## gldK – GldK, Flavobacterium johnsoniae

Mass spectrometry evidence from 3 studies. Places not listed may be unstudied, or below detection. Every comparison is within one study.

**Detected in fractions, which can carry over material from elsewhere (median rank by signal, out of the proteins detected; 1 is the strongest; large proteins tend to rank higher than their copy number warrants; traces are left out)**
* cultured cells, membranes: #48 of 1700 (2 studies, 39 to 56)
* cultured cells, culture medium: #280 of 1200 (1 study)
* cultured cells, outer membrane: #360 of 1800 (1 study)
* cultured cells, soluble fraction: #600 of 2400 (1 study)

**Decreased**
* lolB1 deletion vs wild type [outer membrane fraction of Flavobacterium johnsoniae UW101 grown in CYE medium]: 19× (n=5)